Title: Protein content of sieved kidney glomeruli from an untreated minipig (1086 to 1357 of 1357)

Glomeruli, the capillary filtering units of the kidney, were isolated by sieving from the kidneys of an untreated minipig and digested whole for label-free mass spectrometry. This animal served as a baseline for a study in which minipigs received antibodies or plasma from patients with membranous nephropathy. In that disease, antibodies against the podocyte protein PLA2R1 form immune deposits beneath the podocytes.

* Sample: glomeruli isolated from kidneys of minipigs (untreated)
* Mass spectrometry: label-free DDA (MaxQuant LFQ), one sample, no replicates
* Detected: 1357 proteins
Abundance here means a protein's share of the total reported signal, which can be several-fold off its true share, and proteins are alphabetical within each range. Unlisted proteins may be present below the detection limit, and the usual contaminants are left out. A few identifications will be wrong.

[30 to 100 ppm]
* A0A287AEV6, Uncharacterized protein
* A0A5G2QA52, KASH domain-containing protein
* A0A5G2QIM9, Myosin motor domain-containing protein
* A0A5G2R2W7, EGF-like domain-containing protein
* ABCC3, ATP binding cassette subfamily C member 3
* ABCD3, ATP binding cassette subfamily D member 3
* ABCG2, Broad substrate specificity ATP-binding cassette transporter ABCG2
* ABHD10, Abhydrolase domain containing 10, depalmitoylase
* ABI1, Abl interactor 1
* ACAD11, Acyl-CoA dehydrogenase family member 11
* ACE2, Angiotensin-converting enzyme
* ACOT9, Acyl-CoA thioesterase 9
* ACOX2, Acyl-coenzyme A oxidase
* ACSS1, Acetyl-coenzyme A synthetase
* ADGRE5, Adhesion G protein-coupled receptor E5
* ADGRL2, Adhesion G protein-coupled receptor L2
* AHNAK2, Uncharacterized protein
* AHSG, Alpha-2-HS-glycoprotein
* AKR7A2, Aldo_ket_red domain-containing protein
* AMN, Protein amnionless
* ANO10, Anoctamin
* ANXA4, Annexin A4
* ANXA7, Annexin
* APBB2, Amyloid beta precursor protein binding family B member 2
* APMAP, Adipocyte plasma membrane-associated protein
* ASPH, Aspartate beta-hydroxylase
* ATP6V1B2, Vacuolar proton pump subunit B
* ATP6V1C1, V-type proton ATPase subunit C
* BCKDHB, Branched chain keto acid dehydrogenase E1 subunit beta
* C14H1orf198, Chromosome 14 C1orf198 homolog
* C1QBP, Complement component 1 Q subcomponent-binding protein, mitochondrial
* CALHM5, Calcium homeostasis modulator family member 5
* CAND1, Cullin associated and neddylation dissociated 1
* CAPN1, Calpain-1 catalytic subunit
* CAPN2, Calcium-activated neutral proteinase 2
* CCAR1, Cell division cycle and apoptosis regulator 1
* CD109, CD109 molecule
* CD2AP, CD2 associated protein
* CD58, CD58 molecule
* CDH1, Cadherin-1
* CDH13, Cadherin 13
* CDIPT, CDP-diacylglycerol--inositol 3-phosphatidyltransferase
* CFL2, Cofilin-2
* CHID1, Chitinase domain containing 1
* CLPP, ATP-dependent Clp protease proteolytic subunit
* COL14A1, Collagen type XIV alpha 1 chain
* COPB1, Coatomer subunit beta
* CP, Uncharacterized protein
* CPOX, Coproporphyrinogen oxidase
* CPT1A, Carnitine O-palmitoyltransferase
* CPT2, Carnitine palmitoyltransferase 2
* CRACD, Capping protein inhibiting regulator of actin dynamics
* CSPG4, Chondroitin sulfate proteoglycan 4
* DAZAP1, Cold-inducible RNA-binding protein
* DDO, D-aspartate oxidase
* DDX6, RNA helicase
* DHX15, RNA helicase
* DNAJA2, DnaJ heat shock protein family (Hsp40) member A2
* DNAJB11, DnaJ homolog subfamily B member 11
* DNAJC13, J domain-containing protein
* DPM1, Dolichol-phosphate mannosyltransferase subunit 1
* DPP7, Dipeptidyl peptidase 7
* DSTN, Destrin
* DYNC1LI2, Dynein light intermediate chain
* EIF2S1, Eukaryotic translation initiation factor 2 subunit 1
* EML2, EMAP like 2
* ENPP1, Ectonucleotide pyrophosphatase/phosphodiesterase 1
* EPB41, Protein 4.1
* EPRS1, Glutamyl-tRNA synthetase
* EPS15, Epidermal growth factor receptor pathway substrate 15
* ERAP2, Aminopeptidase
* ERLEC1, Endoplasmic reticulum lectin 1
* F11R, Junctional adhesion molecule 1
* FAM120A, Family with sequence similarity 120A
* FBLN5, Fibulin-5
* FERMT3, Fermitin family member 3
* FGA, Fibrinogen alpha chain
* FGD5, FYVE, RhoGEF and PH domain containing 5
* FKBP4, Peptidylprolyl isomerase
* FLT1, Receptor protein-tyrosine kinase
* FMNL3, Formin like 3
* FMO5, Flavin-containing monooxygenase
* FOLH1, Glutamate carboxypeptidase 2
* GBA1, Lysosomal acid glucosylceramidase
* GET3
* GIT1, GIT ArfGAP 1
* GNS, N-acetylglucosamine-6-sulfatase
* GOLGA2, GOLGA2L5 domain-containing protein
* GOLGB1, Golgin B1
* GPT2, Glutamic--pyruvic transaminase 2
* GPX4, Phospholipid hydroperoxide glutathione peroxidase
* GRPEL1, GrpE protein homolog
* GSR, Glutathione-disulfide reductase
* HAO1, Hydroxyacid oxidase 1
* HEXB, Beta-hexosaminidase subunit beta
* HNRNPH2, Heterogeneous nuclear ribonucleoprotein H2
* HPCAL1, Hippocalcin-like protein 1
* HSD17B8, (3R)-3-hydroxyacyl-CoA dehydrogenase
* IBA57, Iron-sulfur cluster assembly factor IBA57
* IGF1R, Insulin-like growth factor 1 receptor
* ILVBL, 2-hydroxyacyl-CoA lyase 2
* IQGAP1, Uncharacterized protein
* IST1, IST1 homolog
* ITGB8, Integrin beta
* ITPR1, Inositol 1,4,5-trisphosphate receptor type 1
* KRT7, Keratin 7
* LAMTOR3, Late endosomal/lysosomal adaptor and MAPK and MTOR activator 3
* LGR5, G_PROTEIN_RECEP_F1_2 domain-containing protein
* LIMCH1, LIM and calponin homology domains 1
* LIPA, Lipase
* LOC100158011, BPTI/Kunitz inhibitor domain-containing protein
* LOC100512795, alcohol dehydrogenase
* LOC100520329, Amine oxidase
* LOC100739365, Protein NipSnap homolog 3A isoform 1
* LOC102162486, LUC7 like 2, pre-mRNA splicing factor
* LRPAP1, Alpha-2-macroglobulin receptor-associated protein
* LRPPRC, Leucine rich pentatricopeptide repeat containing
* LRRC1, Uncharacterized protein
* LRRFIP2, LRR binding FLII interacting protein 2
* LSS, Terpene cyclase/mutase family member
* LTA4H, Leukotriene A(4) hydrolase
* MAP4, Microtubule-associated protein
* MBOAT7, Membrane bound O-acyltransferase domain containing 7
* MMUT, Methylmalonyl-CoA mutase, mitochondrial
* MOGS, Mannosyl-oligosaccharide glucosidase
* MRC1, Mannose receptor C-type 1
* MX2, Interferon-induced GTP-binding protein Mx2
* MXRA8, Matrix remodeling-associated protein 8
* MYLK, Myosin light chain kinase, smooth muscle
* MYOF, Myoferlin
* NAGLU, N-acetyl-alpha-glucosaminidase
* NCKAP1, NCK associated protein 1
* NCOA5, Nuclear receptor coactivator 5
* NDUFB7, Complex I-B18
* NDUFS7, Complex I-20kD
* NIPSNAP1, NIPSNAP domain-containing protein
* NPNT, Nephronectin
* NPR1, Guanylate cyclase
* NRP1, Neuropilin
* NUDT3, S10_plectin domain-containing protein
* NUP205, Nucleoporin 205
* NUP62, Nucleoporin 62
* NUP93, Nuclear pore complex protein Nup93
* OAS1, 2'-5'-oligoadenylate synthase 1
* OAT, Ornithine--oxo-acid aminotransferase
* OGN, Mimecan
* PA2G4, Uncharacterized protein
* PDIA5, Protein disulfide isomerase family A member 5
* PDS5B, PDS5 cohesin associated factor B
* PGD, 6-phosphogluconate dehydrogenase, decarboxylating
* PHLDB1, Pleckstrin homology like domain family B member 1
* PI4KA, Phosphatidylinositol 4-kinase alpha
* PITRM1, Pitrilysin metalloproteinase 1
* PLBD2, Phospholipase B-like
* PLD3, Phospholipase D family member 3
* PLIN4, Perilipin 4
* PLOD3, Procollagen-lysine 5-dioxygenase
* PML, PML nuclear body scaffold
* POGLUT3, KDEL motif-containing protein 2
* POR, NADPH--cytochrome P450 reductase
* PPA2, Inorganic diphosphatase
* PPFIBP1, PPFIA binding protein 1
* PPP2CA/PPP2CB, Serine/threonine-protein phosphatase 2A catalytic subunit alpha isoform
* PRDX6, Peroxiredoxin-6
* PSMA2, Proteasome subunit alpha type
* PSMA4, Proteasome subunit beta
* PSMB10, Proteasome endopeptidase complex
* PSMC3, AAA domain-containing protein
* PSMC5, 26S proteasome regulatory subunit 8
* PSMD11, Proteasome 26S subunit, non-ATPase 11
* PSME2, Proteasome activator complex subunit 2
* PTGES2, Microsomal prostaglandin E synthase 2
* PTGS1, Cyclooxygenase-1
* PTPRQ, Protein-tyrosine-phosphatase
* RAB32, Ras-related protein Rab-32
* RACK1, Small ribosomal subunit protein RACK1
* RAD21, Double-strand-break repair protein rad21 homolog
* RBM3, Uncharacterized protein
* RBM39, RNA binding motif protein 39
* RCC1, Regulator of chromosome condensation 1
* RNASE4, Ribonuclease 4
* RPL14, Large ribosomal subunit protein eL14
* RPL18, Large ribosomal subunit protein eL18
* RPL23, Large ribosomal subunit protein uL14
* RPL6, Large ribosomal subunit protein eL6
* RPLP1, 60S acidic ribosomal protein P1
* RPS4X, 40S ribosomal protein S4
* RPS8, 40S ribosomal protein S8
* RTRAF, RNA transcription, translation and transport factor protein
* SAMM50, SAMM50 sorting and assembly machinery component
* SART3, Spliceosome associated factor 3, U4/U6 recycling protein
* SEC11A, Signal peptidase complex catalytic subunit SEC11
* SEPTIN8, Septin
* SERPINB1, Leukocyte elastase inhibitor
* SF3B3, Splicing factor 3B subunit 3
* SLC25A12, Solute carrier family 25 member 12
* SLC25A15, Solute carrier family 25 member 15
* SLC25A21, Solute carrier family 25 member 21
* SMARCE1, SWI/SNF related, matrix associated, actin dependent regulator of chromatin, subfamily e, member 1
* SMPDL3B, Sphingomyelin phosphodiesterase acid like 3B
* SMU1, SMU1 DNA replication regulator and spliceosomal factor
* SNRPG, Small nuclear ribonucleoprotein G
* SNX3, Sorting nexin-3
* SPCS2, Microsomal signal peptidase 25 kDa subunit
* SPTBN2, Spectrin beta chain
* SRRM2, Serine/arginine repetitive matrix 2
* SRRT, Arsenite-resistance protein 2
* SRSF9, Uncharacterized protein
* STIP1, Stress induced phosphoprotein 1
* STXBP2, Syntaxin-binding protein 2
* SUGCT, Uncharacterized protein
* SURF4, Surfeit locus protein 4
* SVIL, Supervillin
* SYNCRIP, Uncharacterized protein
* TAP2, Uncharacterized protein
* TECR, Very-long-chain enoyl-CoA reductase
* THY1, Thy-1 antigen
* TLN2, Uncharacterized protein
* TM9SF3, Transmembrane 9 superfamily member
* TMEM91, 2-oxoisovalerate dehydrogenase subunit alpha
* TMX1, Thioredoxin related transmembrane protein 1
* TMX3, Thioredoxin related transmembrane protein 3
* TP53BP2, Tumor protein p53 binding protein 2
* TPD52L2, TPD52 like 2
* TRAP1, TNF receptor associated protein 1
* TRIOBP, PH domain-containing protein
* TRIP6, Uncharacterized protein
* TSFM, Elongation factor Ts, mitochondrial
* TUBA1A, Tubulin alpha-1A chain
* TWF2, Twinfilin actin binding protein 2
* TXN2, Thioredoxin 2
* UGGT1, UDP-glucose glycoprotein glucosyltransferase 1
* UGP2, UTP--glucose-1-phosphate uridylyltransferase
* UPF1, UPF1 RNA helicase and ATPase
* VNN1, Pantetheinase
* XPNPEP2, Xaa-Pro aminopeptidase 2
* ZADH2, Prostaglandin reductase 3 isoform 1
* ZNF207, Zinc finger protein 207

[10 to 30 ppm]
* ACTR1B, Actin related protein 1B
* AKAP12, A-kinase anchoring protein 12
* ANK3, Uncharacterized protein
* ASPA, Aspartoacylase
* BICD2, BICD cargo adaptor 2
* C5, Complement C5a anaphylatoxin
* C9, Complement component C9
* F2Z581, Histone domain-containing protein
* GLA, Alpha-galactosidase
* HAPLN3, Hyaluronan and proteoglycan link protein 3
* HDGF, Heparin binding growth factor
* HOMER3, Homer protein homolog 3 isoform X1
* LOC100517145, Complement C3
* LOC100519082, Interferon-induced transmembrane protein 1
* LOC110258323, Protein S100
* MCU, Calcium uniporter protein
* MTPN, Myotrophin
* PAFAH1B2, Platelet activating factor acetylhydrolase 1b catalytic subunit 2
* PEA15, 15 kDa phosphoprotein enriched in astrocytes
* PNP, Purine nucleoside phosphorylase
* PRPF4B, PRP4 pre-mRNA-processing factor 4 homolog
* PSMC6, Proteasome 26S subunit, ATPase 6
* PXDN, Peroxidase
* RHPN1, Rhophilin Rho GTPase binding protein 1
* RMDN3, Regulator of microtubule dynamics 3
* SELENBP1, Selenium binding protein 1
* SNX8, Sorting nexin 8
* SSRP1, FACT complex subunit SSRP1
* VASN, Vasorin
* VPS45, Vacuolar protein sorting 45 homolog
* XPO5, Exportin 5

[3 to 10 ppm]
* ERAP1, Aminopeptidase
* PZP, Uncharacterized protein
* SLC12A1, Solute carrier family 12 member 1